## 4930453N24Rik (Uncharacterized protein C3orf38 homolog) in Mus musculus

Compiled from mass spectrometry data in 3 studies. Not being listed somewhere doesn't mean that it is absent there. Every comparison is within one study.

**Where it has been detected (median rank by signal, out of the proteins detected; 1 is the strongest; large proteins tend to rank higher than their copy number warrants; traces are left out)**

- Th17 cells  #4000 of 6000 (1 study)
- embryonic stem cells  #4600 of 7200 (1 study)
- blood progenitor cells  #5700 of 8300 (1 study)